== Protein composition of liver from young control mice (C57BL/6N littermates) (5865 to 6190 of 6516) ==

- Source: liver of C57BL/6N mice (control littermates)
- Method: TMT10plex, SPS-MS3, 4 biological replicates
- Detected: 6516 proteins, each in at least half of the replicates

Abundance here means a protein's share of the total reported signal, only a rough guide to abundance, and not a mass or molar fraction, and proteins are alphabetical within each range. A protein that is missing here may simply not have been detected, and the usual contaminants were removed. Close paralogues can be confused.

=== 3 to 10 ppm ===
- 2310009B15Rik
- Abcc9
- Abhd5
- Abr
- Accs
- Acsl3
- Adgre5
- Adgrg3
- Afap1l1
- Ago3
- Agpat2
- Akap10
- Ambra1
- Amer1
- Anapc5
- Angel2
- Ankrd26
- Ap4m1
- Apba3
- Apol9a
- Arfip2
- Arhgef26
- Arl6
- Asxl3
- Atp2b4
- Atp5mc1/Atp5mc3/Atp5mc2
- Atp8b1
- Azi2
- Birc2
- Bmal1
- Bnip3l
- Borcs5
- Brms1l
- Btk
- C1qtnf1
- C2cd5
- C8b
- Cacul1
- Cblb
- Cbll1
- Ccdc125
- Ccpg1
- Cd300lg
- Cdadc1
- Cdc42ep5
- Cdk17
- Cgref1
- Cip2a
- Ckmt1
- Clec4g
- Clk1
- Cnksr3
- Cnot11
- Coa8
- Cog8
- Commd4
- Cpb1
- Cplx2
- Ctla2a
- Ctla2b
- Cyp2b19
- Daglb
- Dclk1
- Ddx10
- Ddx31
- Dmxl1
- Dnaaf5
- Dnajc16
- Dock10
- Dok2
- Dot1l
- Eapp
- Eeig2
- Eif2ak3
- Endod1
- Erbb3
- Ercc4
- Ercc6l
- Esr1
- Evi5l
- Fam91a1
- Fcgr4
- Fgf2
- Fibin
- Flt1
- Fmc1
- Fyb2
- Gabpb2
- Galnt4
- Garre1
- Gbp5
- Gga3
- Ghitm
- Glb1l
- Gnai3
- Gp5
- Gpatch11
- Gpr89
- Grpel2
- Gse1
- Hdac11
- Hdac5
- Hebp2
- Herpud1
- Hmces
- Hspb6
- Ice1
- Ighmbp2
- Igkv3-2
- Igkv4-58
- Igkv7-33
- Ilvbl
- Itga2
- Itm2c
- Kifc1
- Klhl25
- Kmt2b
- Krcc1
- L3mbtl3
- Lgals7
- Lipt1
- Lix1l
- Lpin1
- Lrch4
- Map3k4
- Mapk8
- Mapkapk3
- Mars2
- Maskbp3
- Masp1
- Mbd1
- Mcrs1
- Mea1
- Med11
- Med13
- Med14
- Mef2d
- Men1
- Mettl5
- Mettl9
- Minpp1
- Mknk1
- Mllt10
- Mlxip
- Mocos
- Mon1a
- Mrgbp
- Mxra7
- Myo1g
- Myorg
- N4bp2l1
- Nacc1
- Nav1
- Nos3
- Nr2f6
- Nsun4
- Nudt13
- Nup160
- Nup188
- Nup37
- Orc2
- Osbpl3
- P01843 (Ig lambda-1 chain C region)
- Palm
- Pank2
- Pcdhb7
- Pcmtd2
- Pde6d
- Pdgfra
- Pdss1
- Pdxp
- Pex11b
- Pglyrp2
- Pgs1
- Phf20l1
- Phldb3
- Pitpnm1
- Plekhm2
- Plpp3
- Pmvk
- Pnpla2
- Poc5
- Podxl
- Polr1f
- Ppil3
- Ppp1cb
- Ppp1r16a
- Ppp1r3g
- Ppp2cb
- Pram1
- Prkar2b
- Prmt3
- Proser1
- Psen2
- Ptpn4
- Ptprb
- Pyurf
- Q3TEI4 (Uncharacterized protein C15orf39 homolog)
- Q9D9H8 (Mitochondrial protein C2orf69 homolog)
- Rab24
- Rab34
- Rab35
- Rab39a
- Raf1
- Ralgapa1
- Ramac
- Recql
- Rem1
- Rer1
- Riok2
- Rlim
- Rmnd1
- Rnf115
- Rogdi
- Rpusd2
- Rraga/Rragb
- Rras
- Rrp36
- Rrp8
- Rtf2
- Rufy2
- Rxrb
- Samd1
- Sbf2
- Scmh1
- Sh2d3c
- Slc16a10
- Slc2a1
- Slc35a5
- Slc44a2
- Slc7a5
- Slco1a4
- Smad4
- Smug1
- Snrnp48
- Snrpf
- Sp1
- Sp2
- Sphk2
- Spp2
- Ston2
- Tada1
- Taf5
- Tbc1d10a
- Tbc1d13
- Tbc1d8
- Tef
- Tep1
- Tesk2
- Tfb2m
- Tgoln1/Tgoln2
- Timm22
- Tmcc3
- Tmed3
- Tmem209
- Tmem223
- Tmem9/Tmem9b
- Togaram1
- Tpk1
- Trappc9
- Ttc14
- Tuft1
- Txnl4b
- Ube2c
- Ube2q2
- Unkl
- Upf3a
- Usf1
- Usp48
- Vasn
- Virma
- Vldlr
- Vnn1
- Wdr3
- Wrn
- Yipf4
- Zcrb1
- Zfp37
- Zfp91
- Zgpat
- Zmym2
- Zmynd11
- Znf451
- Znf652
- Znf654

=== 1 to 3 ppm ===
- 5031439G07Rik
- Aggf1
- Atxn7
- Bahd1
- Cdk4
- Cldn3
- Cst6
- Dda1
- Elp5
- Frs2
- Grk6
- Hddc3
- Heph
- Hspbp1
- Kctd10
- Met
- Mitf
- Myo5a
- N4bp1
- Nckap5l
- Nol10
- Orm1/Orm2
- Polr1c
- Pycard
- Rassf5
- Ric1
- Sarg
- Scaper
- Slc9a6
- Sort1
- Spryd7
- Tenm3
- Timm17a
- Tmem177
- Trim34b/Trim34a
- Trim41
- Trim8
- Wdr12
- Wdr24
- Zfp358
- Znf511